Title: ACO2 (Aconitate hydratase, mitochondrial) in Chlorocebus sabaeus

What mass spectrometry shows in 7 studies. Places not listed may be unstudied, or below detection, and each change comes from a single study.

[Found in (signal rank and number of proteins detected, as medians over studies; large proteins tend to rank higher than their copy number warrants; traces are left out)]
  Vero E6 cells — no. 290 of 5100 (2 studies, 190 to 400)
  Vero E6 cells (Chlorocebus sabaeus with Severe acute respiratory syndrome coronavirus 2) — no. 230 of 2900 (6 studies, 72 to 430)
  COS-7 cells — no. 480 of 7900 (1 study)